mnmE – tRNA modification GTPase MnmE in Pseudomonas aeruginosa

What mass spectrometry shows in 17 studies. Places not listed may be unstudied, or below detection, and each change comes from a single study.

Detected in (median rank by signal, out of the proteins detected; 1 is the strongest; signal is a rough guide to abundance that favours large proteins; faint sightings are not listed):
  cultured cells (Pseudomonas aeruginosa with Pseudomonas phage phiKZ) [#1000 of 3000 (2 studies, 900 to 1100)]
  cultured cells [#1300 of 2800 (14 studies, middle half 1100 to 1700)]
  cultured cells (Pseudomonas aeruginosa with Pseudomonas phage WCHPA-P1) [#1700 of 3400 (1 study)]

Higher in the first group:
  nutrient-replete growth vs 48 h nitrogen starvation, in Pseudomonas aeruginosa UCBPP-PA14 cells in MOPS minimal medium: 1.7x (n=4)

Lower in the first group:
  6 h vs 1 h of growth, in Pseudomonas aeruginosa PA14 liquid cultures: 1.6x (n=4)